Val-Lys

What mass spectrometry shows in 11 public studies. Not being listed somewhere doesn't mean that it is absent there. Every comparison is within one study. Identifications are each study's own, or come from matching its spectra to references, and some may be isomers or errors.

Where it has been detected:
  larva (Danio rerio)	1 study
  cultured cells (Eggerthella lenta)	1 study
  cultured cells (Fusobacterium nucleatum)	1 study
  liver (Homo sapiens)	1 study
  jejunum lumen (Homo sapiens)	1 study
  HOG cells (Homo sapiens)	1 study
  intestinal lumen (Homo sapiens)	1 study
  stool (Homo sapiens)	1 study
  neutrophils (Homo sapiens)	1 study
  A549 cells (Homo sapiens)	1 study
  A549 cells (Homo sapiens with Rickettsia parkeri)	1 study
  feces (Homo sapiens)	1 study
  cecal contents (Mus musculus)	1 study
  cecal contents (Mus musculus with Eggerthella lenta)	1 study
  large intestine contents (Mus musculus)	1 study
  large intestine contents (Mus musculus with Eggerthella lenta)	1 study
  small intestine contents (Mus musculus)	1 study
  small intestine contents (Mus musculus with Eggerthella lenta)	1 study
  feces (microbial community with Homo sapiens)	1 study

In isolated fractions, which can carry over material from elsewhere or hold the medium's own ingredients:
  cultured cells, culture medium (Eggerthella lenta)	1 study

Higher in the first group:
  IDH1 R132H vs empty vector, both with DMSO, in human HOG oligodendroglioma cells expressing IDH1 R132H vs human HOG oligodendroglioma cells expressing empty vector: 1.6× (n=8)

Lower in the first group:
  48 h vs 6 h of growth in CHG-R medium, in anaerobic liquid cultures of Eggerthella lenta (cells and medium): 1.7× (n=3)
  48 h vs 6 h of growth in Mega-R medium, in anaerobic liquid cultures of Eggerthella lenta (cells and medium): 1.5× (n=3)
  48 h vs 6 h of growth in CHG medium, in anaerobic liquid cultures of Fusobacterium nucleatum (cells and medium): 9.4× (n=3)
  48 h vs 6 h of growth in Gifu medium, in anaerobic liquid cultures of Fusobacterium nucleatum (cells and medium): 20× (n=3)
  48 h vs 6 h of growth in Mega medium, in anaerobic liquid cultures of Fusobacterium nucleatum (cells and medium): 6.3× (n=3)